Title: Caenorhabditis elegans clec-41 C-type LECtin

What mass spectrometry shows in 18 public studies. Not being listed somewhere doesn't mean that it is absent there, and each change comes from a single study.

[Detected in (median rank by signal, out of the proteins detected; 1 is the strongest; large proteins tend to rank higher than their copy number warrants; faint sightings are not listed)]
• whole worm  #880 of 1400 (1 study)
• intestine  #1100 of 2100 (1 study)
• whole body  #2000 of 5100 (4 studies, 1300 to 2500)
• whole organism  #1500 of 2900 (4 studies, 200 to 3300)
• whole animal  #2100 of 5000 (3 studies, 1800 to 2800)
• young adult  #2900 of 5200 (2 studies, 2400 to 3500)

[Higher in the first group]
• single whole adult Caenorhabditis elegans worms; adult day 10 vs adult day 1: 2.1-fold (n=10)
• single whole adult Caenorhabditis elegans worms; adult day 5 vs adult day 1: 3.3-fold (n=11)
• whole L1 larvae of Caenorhabditis elegans (wild type N2); UV-B (60 mJ/cm2, 6 h) vs mock treatment: 7-fold (n=5)
• whole L1 larvae of Caenorhabditis elegans lin-52(n771) mutants; UV-B (60 mJ/cm2, 6 h) vs mock treatment: 7.6-fold (n=5)
• insoluble protein aggregates from Caenorhabditis elegans; day 6 vs day 0, wild type: quantified only in wt D6 (n=3)
• whole adult Caenorhabditis elegans npr-8 mutant worms; Pseudomonas aeruginosa PA14 infection vs E. coli OP50 in npr-8 mutant worms: 7.6-fold (n=5)
• whole day-5 adult Caenorhabditis elegans (smg-1 background strain PD8120) grown at 25°C; D76N β2-microglobulin expression vs control strain: 1.6-fold (n=3)

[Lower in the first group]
• whole adult C. elegans worms; day 5 vs day 1 of adulthood, wild type: 1.7-fold (n=4)

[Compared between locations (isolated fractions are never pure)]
• Caenorhabditis elegans; gonad vs intestine, single-worm tissue: quantified only in intestine, 1 worm (n=6)
• Caenorhabditis elegans; gonad vs intestine, tissue pooled from five worms: quantified only in intestine, 5 worms (n=4)